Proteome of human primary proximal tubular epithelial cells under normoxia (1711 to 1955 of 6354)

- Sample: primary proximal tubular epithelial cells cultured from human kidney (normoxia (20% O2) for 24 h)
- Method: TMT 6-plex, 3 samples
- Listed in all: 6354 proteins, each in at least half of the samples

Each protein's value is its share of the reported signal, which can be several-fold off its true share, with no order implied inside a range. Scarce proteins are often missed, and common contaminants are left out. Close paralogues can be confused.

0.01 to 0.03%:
- AAAS (Aladin) [Q9NRG9]
- ABHD16A (Phosphatidylserine lipase ABHD16A) [O95870]
- ACADSB (Short/branched chain specific acyl-CoA dehydrogenase, mitochondrial) [P45954]
- ACO1 (Cytoplasmic aconitate hydratase) [P21399]
- ACOT8 (Acyl-coenzyme A thioesterase 8) [O14734]
- ADPGK (ADP-dependent glucokinase) [Q9BRR6]
- AGPAT5 (1-acyl-sn-glycerol-3-phosphate acyltransferase epsilon) [Q9NUQ2]
- AHCYL1 (S-adenosylhomocysteine hydrolase-like protein 1) [O43865]
- AKAP8 (A-kinase anchor protein 8) [O43823]
- AKR1C3 (Aldo-keto reductase family 1 member C3) [P42330]
- AKR7A2 (Aflatoxin B1 aldehyde reductase member 2) [O43488]
- ALDH1L2 (Mitochondrial 10-formyltetrahydrofolate dehydrogenase) [Q3SY69]
- ALDOC (Fructose-bisphosphate aldolase C) [P09972]
- ALG2 (Alpha-1,3/1,6-mannosyltransferase ALG2) [Q9H553]
- APOOL (MICOS complex subunit MIC27) [A0A087WYF7]
- ARF3 (ADP-ribosylation factor 3) [P61204]
- ARF5 (ADP-ribosylation factor 5) [P84085]
- ARSA (Arylsulfatase A) [P15289]
- ATP11C (Phospholipid-transporting ATPase IG) [A0A067XG54]
- ATP13A3 (Polyamine-transporting ATPase 13A3) [Q9H7F0]
- ATP6AP1 (V-type proton ATPase subunit S1) [Q15904]
- BET1 (BET1 homolog) [H7C1N3]
- BICC1 (Protein bicaudal C homolog 1) [Q9H694]
- BNIP1 (Vesicle transport protein SEC20) [Q12981]
- BTF3 (Transcription factor BTF3) [P20290]
- CAPN5 (Calpain-5) [E7EV01]
- CAPRIN1 (Caprin-1) [Q14444]
- CAPZA2 (F-actin-capping protein subunit alpha-2) [P47755]
- CBR1 (Carbonyl reductase [NADPH] 1) [P16152]
- CCDC127 (Coiled-coil domain-containing protein 127) [Q96BQ5]
- CD2AP (CD2-associated protein) [Q9Y5K6]
- CDC40 (Pre-mRNA-processing factor 17) [O60508]
- CDK11B (Cyclin-dependent kinase 11B) [P21127]
- CDS2 (Phosphatidate cytidylyltransferase 2) [O95674]
- CELSR1 (Cadherin EGF LAG seven-pass G-type receptor 1) [Q9NYQ6]
- CHCHD6 (MICOS complex subunit MIC25) [J3QTA6]
- CHD1 (Chromodomain-helicase-DNA-binding protein 1) [O14646]
- CISD1 (CDGSH iron-sulfur domain-containing protein 1) [Q9NZ45]
- CLCN7 (Chloride channel protein) [Q96RY8]
- CLINT1 (Clathrin interactor 1) [Q14677]
- CLPTM1L (Lipid scramblase CLPTM1L) [Q96KA5]
- COQ5 (2-methoxy-6-polyprenyl-1,4-benzoquinol methylase, mitochondrial) [Q5HYK3]
- CPNE3 (Copine-3) [O75131]
- CPSF2 (Cleavage and polyadenylation specificity factor subunit 2) [Q9P2I0]
- CRELD1 (Protein disulfide isomerase CRELD1) [Q96HD1]
- CROCC (Rootletin) [Q5TZA2]
- CTBS (Di-N-acetylchitobiase) [Q01459]
- CUL2 (Cullin-2) [Q13617]
- CYP1B1 (Cytochrome P450 1B1) [Q16678]
- DAG1 (Dystroglycan 1) [Q14118]
- DAZAP1 (DAZ-associated protein 1) [Q96EP5]
- DCDC2 (Doublecortin domain-containing protein 2) [Q9UHG0]
- DCXR (L-xylulose reductase) [Q7Z4W1]
- DDX41 (Probable ATP-dependent RNA helicase DDX41) [J3KNN5]
- DDX54 (ATP-dependent RNA helicase DDX54) [Q8TDD1]
- DIABLO (Diablo IAP-binding mitochondrial protein) [Q9NR28]
- DNAJA1 (DnaJ homolog subfamily A member 1) [P31689]
- DNAJA2 (DnaJ homolog subfamily A member 2) [O60884]
- DNAJC16 (DnaJ homolog subfamily C member 16) [Q9Y2G8]
- DNAJC5 (DnaJ homolog subfamily C member 5) [Q9H3Z4]
- DNTTIP2 (Deoxynucleotidyltransferase terminal-interacting protein 2) [Q5QJE6]
- DPP3 (Dipeptidyl peptidase 3) [G3V180]
- DPYSL2 (Dihydropyrimidinase-related protein 2) [Q16555]
- DPYSL3 (Dihydropyrimidinase-related protein 3) [Q14195]
- DUT (Deoxyuridine 5'-triphosphate nucleotidohydrolase, mitochondrial) [P33316]
- EIF2AK2 (Interferon-induced, double-stranded RNA-activated protein kinase) [P19525]
- EIF3H (Eukaryotic translation initiation factor 3 subunit H) [B3KS98]
- EIF4B (Eukaryotic translation initiation factor 4B) [E7EX17]
- EMC8 (ER membrane protein complex subunit 8) [O43402]
- EPB41L1 (Band 4.1-like protein 1) [Q9H4G0]
- EPHA2 (Ephrin type-A receptor 2) [P29317]
- EPS15 (Epidermal growth factor receptor substrate 15) [P42566]
- ERC1 (ELKS/Rab6-interacting/CAST family member 1) [X6RLX0]
- EXOC4 (Exocyst complex component 4) [Q96A65]
- EXOG (Nuclease EXOG, mitochondrial) [Q9Y2C4]
- EXOSC10 (Exosome complex component 10) [Q01780]
- FAM136A (Protein FAM136A) [Q96C01]
- FAM234A (Protein FAM234A) [Q9H0X4]
- FASTKD5 (FAST kinase domain-containing protein 5, mitochondrial) [Q7L8L6]
- FOLR1 (Folate receptor alpha) [P15328]
- FUCA1 (Tissue alpha-L-fucosidase) [P04066]
- FYCO1 (FYVE and coiled-coil domain-containing protein 1) [Q9BQS8]
- GALNT3 (Polypeptide N-acetylgalactosaminyltransferase 3) [Q14435]
- GATB (Glutamyl-tRNA(Gln) amidotransferase subunit B, mitochondrial) [O75879]
- GDAP1 (Ganglioside-induced differentiation-associated protein 1) [Q8TB36]
- GLT8D1 (Glycosyltransferase 8 domain-containing protein 1) [Q68CQ7]
- GM2A (Ganglioside GM2 activator) [P17900]
- GPAA1 (GPI-anchor transamidase component GPAA1) [O43292]
- GPC1 (Glypican-1) [P35052]
- GPRC5C (G-protein-coupled receptor family C group 5 member C) [A8MXZ4]
- GSS (Glutathione synthetase) [P48637]
- HGS (Hepatocyte growth factor-regulated tyrosine kinase substrate) [O14964]
- HMGN3 (High mobility group nucleosome-binding domain-containing protein 3) [A0A087WZE9]
- IPO7 (Importin-7) [O95373]
- IST1 (IST1 homolog) [P53990]
- ITM2B (Integral membrane protein 2B) [Q9Y287]
- KIRREL1 (Kin of IRRE-like protein 1) [Q96J84]
- L1CAM (Neural cell adhesion molecule L1) [P32004]
- LACTB2 (Endoribonuclease LACTB2) [Q53H82]
- LAMA3 (Laminin subunit alpha-3) [Q16787]
- LAMTOR1 (Ragulator complex protein LAMTOR1) [Q6IAA8]
- LMAN2L (VIP36-like protein) [Q9H0V9]
- LRRC8A (Volume-regulated anion channel subunit LRRC8A) [Q8IWT6]
- LSG1 (Large subunit GTPase 1 homolog) [Q9H089]
- MAN1A2 (Mannosyl-oligosaccharide 1,2-alpha-mannosidase IB) [O60476]
- MAP4K4 (Mitogen-activated protein kinase kinase kinase kinase 4) [O95819]
- MAP7D1 (MAP7 domain-containing protein 1) [Q3KQU3]
- MARCKSL1 (MARCKS-related protein) [P49006]
- MAT2A (S-adenosylmethionine synthase isoform type-2) [P31153]
- MBLAC2 (Acyl-coenzyme A thioesterase MBLAC2) [Q68D91]
- MCM3 (DNA replication licensing factor MCM3) [P25205]
- MCUR1 (Mitochondrial calcium uniporter regulator 1) [Q96AQ8]
- MDN1 (Midasin) [Q9NU22]
- MECP2 (Methyl-CpG-binding protein 2) [A0A087WXF0]
- MECR (Enoyl-[acyl-carrier-protein] reductase, mitochondrial) [Q9BV79]
- MFF (Mitochondrial fission factor) [Q9GZY8]
- MICAL3 ([F-actin]-monooxygenase MICAL3) [Q7RTP6]
- MIX23 (Protein MIX23) [Q4VC31]
- MRM3 (rRNA methyltransferase 3, mitochondrial) [Q9HC36]
- MRPL2 (Large ribosomal subunit protein uL2m) [Q5T653]
- MRPL24 (Large ribosomal subunit protein uL24m) [Q96A35]
- MRPL43 (Large ribosomal subunit protein mL43) [Q8N983]
- MRPS18B (Small ribosomal subunit protein mS40) [Q9Y676]
- MRRF (Ribosome-recycling factor, mitochondrial) [Q96E11]
- MTA2 (Metastasis-associated protein MTA2) [O94776]
- MXRA8 (Matrix remodeling-associated protein 8) [Q9BRK3]
- MYADM (Myeloid-associated differentiation marker) [Q96S97]
- NDC1 (Nucleoporin NDC1) [Q9BTX1]
- NDUFA11 (NADH dehydrogenase [ubiquinone] 1 alpha subcomplex subunit 11) [Q86Y39]
- NDUFA12 (NADH dehydrogenase [ubiquinone] 1 alpha subcomplex subunit 12) [Q9UI09]
- NDUFB3 (NADH dehydrogenase [ubiquinone] 1 beta subcomplex subunit 3) [O43676]
- NDUFS7 (NADH dehydrogenase [ubiquinone] iron-sulfur protein 7, mitochondrial) [F5GXJ1]
- NFU1 (NFU1 iron-sulfur cluster scaffold homolog, mitochondrial) [Q9UMS0]
- NIP7 (60S ribosome subunit biogenesis protein NIP7 homolog) [Q9Y221]
- NLRX1 (NLR family member X1) [Q86UT6]
- NQO1 (NAD(P)H dehydrogenase [quinone] 1) [P15559]
- NSUN4 (5-cytosine rRNA methyltransferase NSUN4) [Q96CB9]
- NT5DC3 (5'-nucleotidase domain-containing protein 3) [Q86UY8]
- NUP188 (Nucleoporin NUP188) [Q5SRE5]
- NUP54 (Nucleoporin p54) [Q7Z3B4]
- NUP88 (Nuclear pore complex protein Nup88) [Q99567]
- NVL (Nuclear valosin-containing protein-like) [O15381]
- OLA1 (Obg-like ATPase 1) [J3KQ32]
- OSBPL9 (Oxysterol-binding protein-related protein 9) [Q96SU4]
- PACSIN3 (Protein kinase C and casein kinase substrate in neurons protein 3) [Q9UKS6]
- PALS1 (Protein PALS1) [Q8N3R9]
- PCMT1 (Protein-L-isoaspartate O-methyltransferase) [H7BY58]
- PDK3 ([Pyruvate dehydrogenase (acetyl-transferring)] kinase isozyme 3, mitochondrial) [Q15120]
- PEBP1 (Phosphatidylethanolamine-binding protein 1) [P30086]
- PHF14 (PHD finger protein 14) [O94880]
- PHIP (PH-interacting protein) [Q8WWQ0]
- PIGK (GPI-anchor transamidase) [Q92643]
- PLD1 (Phospholipase D1) [Q13393]
- PLXNA1 (Plexin-A1) [Q9UIW2]
- POGZ (Pogo transposable element with ZNF domain) [Q7Z3K3]
- POLG (DNA polymerase subunit gamma-1) [P54098]
- PPA1 (Inorganic pyrophosphatase) [Q15181]
- PPAN (Suppressor of SWI4 1 homolog) [Q9NQ55]
- PPP5C (Serine/threonine-protein phosphatase 5) [P53041]
- PREB (Guanine nucleotide-exchange factor SEC12) [Q9HCU5]
- PRKACB (cAMP-dependent protein kinase catalytic subunit beta) [P22694]
- PRPF31 (U4/U6 small nuclear ribonucleoprotein Prp31) [Q8WWY3]
- PSMA5 (Proteasome subunit alpha type-5) [P28066]
- PSMD14 (26S proteasome non-ATPase regulatory subunit 14) [O00487]
- PTPN11 (Tyrosine-protein phosphatase non-receptor type 11) [Q06124]
- PTPN13 (Tyrosine-protein phosphatase non-receptor type 13) [Q12923]
- PTPRK (Receptor-type tyrosine-protein phosphatase kappa) [E9PGC5]
- PUS1 (Pseudouridylate synthase 1 homolog) [Q9Y606]
- PVR (Poliovirus receptor) [P15151]
- QDPR (Dihydropteridine reductase) [P09417]
- QPRT (Nicotinate-nucleotide pyrophosphorylase [carboxylating]) [Q15274]
- QRSL1 (Glutamyl-tRNA(Gln) amidotransferase subunit A, mitochondrial) [Q9H0R6]
- RAB21 (Ras-related protein Rab-21) [Q9UL25]
- RAB5B (Ras-related protein Rab-5B) [P61020]
- RABGAP1L (Rab GTPase-activating protein 1-like) [Q5R372]
- RAD21 (Double-strand-break repair protein rad21 homolog) [O60216]
- RBBP4 (Histone-binding protein RBBP4) [Q09028]
- RBM15 (RNA-binding protein 15) [Q96T37]
- RCL1 (RNA 3'-terminal phosphate cyclase-like protein) [Q9Y2P8]
- RHOB (Rho-related GTP-binding protein RhoB) [P62745]
- RNH1 (Ribonuclease inhibitor) [P13489]
- RP2 (Protein XRP2) [O75695]
- RPA1 (Replication protein A 70 kDa DNA-binding subunit) [P27694]
- RPL22 (Large ribosomal subunit protein eL22) [P35268]
- RPL29 (Large ribosomal subunit protein eL29) [P47914]
- RPL36A (60S ribosomal protein L36a) [J3KQN4]
- RPL37 (Large ribosomal subunit protein eL37) [P61927]
- RPS15 (40S ribosomal protein S15) [K7ELC2]
- RPS23 (Small ribosomal subunit protein uS12) [P62266]
- RPS26 (Small ribosomal subunit protein eS26) [P62854]
- RSU1 (Ras suppressor protein 1) [Q15404]
- RTN3 (Reticulon-3) [O95197]
- RTN4IP1 (NAD(P)H oxidoreductase RTN4IP1, mitochondrial) [Q8WWV3]
- SCAMP1 (Secretory carrier-associated membrane protein 1) [O15126]
- SCAMP3 (Secretory carrier-associated membrane protein 3) [O14828]
- SEC61B (Protein transport protein Sec61 subunit beta) [P60468]
- SET (Protein SET) [Q01105]
- SLC12A7 (Solute carrier family 12 member 7) [Q9Y666]
- SLC25A15 (Mitochondrial ornithine transporter 1) [Q9Y619]
- SLC44A1 (Choline transporter-like protein 1) [Q8WWI5]
- SLC44A2 (Choline transporter-like protein 2) [Q8IWA5]
- SMARCA2 (SWI/SNF-related matrix-associated actin-dependent regulator of chromatin subfamily A member 2) [P51531]
- SMPD1 (Sphingomyelin phosphodiesterase) [P17405]
- SNRPA1 (U2 small nuclear ribonucleoprotein A') [P09661]
- SNX2 (Sorting nexin-2) [O60749]
- SNX3 (Sorting nexin-3) [O60493]
- SQLE (Squalene monooxygenase) [Q14534]
- SRRM2 (Serine/arginine repetitive matrix protein 2) [Q9UQ35]
- SUPT6H (Transcription elongation factor SPT6) [Q7KZ85]
- SURF6 (Surfeit locus protein 6) [O75683]
- TACO1 (Translational activator of cytochrome c oxidase 1) [Q9BSH4]
- TACSTD2 (Tumor-associated calcium signal transducer 2) [P09758]
- TAOK3 (Serine/threonine-protein kinase TAO3) [Q9H2K8]
- TAP1 (Antigen peptide transporter 1) [Q03518]
- TCOF1 (Treacle protein) [Q13428]
- THEM6 (Protein THEM6) [Q8WUY1]
- THNSL1 (Threonine synthase-like 1) [Q8IYQ7]
- THOC3 (THO complex subunit 3) [Q96J01]
- TIMM13 (Mitochondrial import inner membrane translocase subunit Tim13) [Q9Y5L4]
- TMEM192 (Transmembrane protein 192) [Q8IY95]
- TMEM30A (Cell cycle control protein 50A) [Q9NV96]
- TNS1 (Tensin-1) [Q9HBL0]
- TOR4A (Torsin-4A) [Q9NXH8]
- TP53BP1 (TP53-binding protein 1) [Q12888]
- TPM2 (Tropomyosin beta chain) [Q5TCU3]
- TPP1 (Tripeptidyl-peptidase 1) [O14773]
- TRIO (Triple functional domain protein) [O75962]
- UBE2N (Ubiquitin-conjugating enzyme E2 N) [P61088]
- UCHL1 (Ubiquitin carboxyl-terminal hydrolase) [D6R956]
- UGGT2 (UDP-glucose:glycoprotein glucosyltransferase 2) [Q9NYU1]
- UMPS (Uridine 5'-monophosphate synthase) [P11172]
- UQCRQ (Cytochrome b-c1 complex subunit 8) [O14949]
- URB1 (Nucleolar pre-ribosomal-associated protein 1) [O60287]
- USP5 (Ubiquitin carboxyl-terminal hydrolase 5) [P45974]
- VANGL1 (Vang-like protein 1) [Q8TAA9]
- VARS2 (Valine--tRNA ligase, mitochondrial) [Q5ST30]
- VBP1 (Prefoldin subunit 3) [P61758]
- VKORC1 (Vitamin K epoxide reductase complex subunit 1) [Q9BQB6]
- VPS26A (Vacuolar protein sorting-associated protein 26A) [O75436]
- VTI1B (Vesicle transport through interaction with t-SNAREs homolog 1B) [Q9UEU0]
- WDR33 (pre-mRNA 3' end processing protein WDR33) [Q9C0J8]
- XAB2 (Pre-mRNA-splicing factor SYF1) [Q9HCS7]
- XPC (DNA repair protein complementing XP-C cells) [Q01831]
- YWHAB (14-3-3 protein beta/alpha) [P31946]
- ZNF638 (Zinc finger protein 638) [Q14966]